**Caenorhabditis elegans acs-19 Acetyl-coenzyme A synthetase**

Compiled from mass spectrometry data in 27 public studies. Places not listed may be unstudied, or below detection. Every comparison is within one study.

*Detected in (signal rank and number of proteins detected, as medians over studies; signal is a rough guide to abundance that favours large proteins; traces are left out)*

• dauer larva [rank 99 of 3100 (1 study)]
• larva [rank 140 of 3300 (1 study)]
• gonad [rank 410 of 2500 (1 study)]
• whole animal [rank 750 of 4700 (4 studies, 230 to 1100)]
• intestine [rank 660 of 2100 (1 study)]
• whole body [rank 980 of 4700 (7 studies, 200 to 1600)]
• whole organism [rank 1000 of 4100 (6 studies, 820 to 2200)]
• young adult [rank 1200 of 4900 (3 studies, 660 to 1800)]
• L4 larva [rank 690 of 1700 (1 study)]
• adult worm [rank 1100 of 2100 (1 study)]

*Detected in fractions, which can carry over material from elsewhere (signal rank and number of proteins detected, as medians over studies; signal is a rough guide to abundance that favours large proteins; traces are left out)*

• whole-animal lysate, insoluble fraction [rank 250 of 2700 (1 study)]
• whole-animal lysate, soluble fraction [rank 320 of 4000 (1 study)]
• whole animal, insoluble fraction [rank 740 of 3900 (1 study)]

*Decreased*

• single whole adult Caenorhabditis elegans worms | adult day 10 vs adult day 1 | 3.5-fold (n=10)
• single whole adult Caenorhabditis elegans worms | adult day 10 vs adult day 5 | 2.6-fold (n=10)
• whole L1 larvae of Caenorhabditis elegans (wild type N2) | UV-B (60 mJ/cm2, 6 h) vs mock treatment | 2.6-fold (n=5)
• whole L1 larvae of Caenorhabditis elegans lin-52(n771) mutants | UV-B (60 mJ/cm2, 6 h) vs mock treatment | 2.5-fold (n=5)
• insoluble protein aggregates from Caenorhabditis elegans | day 6 vs day 0, wild type | 2.6-fold (n=3)
• whole adult C. elegans worms | day 5 vs day 1 of adulthood, wild type | 3.7-fold (n=4)
• whole adult C. elegans worms | day 15 vs day 1 of adulthood, wild type | 8.3-fold (n=4)
• whole adult Caenorhabditis elegans worms fed E. coli HT115 | adult day 12 vs adult day 2, both control RNAi | 3.3-fold (n=5)
• 1-day-old adult Caenorhabditis elegans sek-1 mutant worms | cisplatin (300 ug/ml, 6 h) vs untreated, in sek-1 mutants | 1.5-fold (n=4)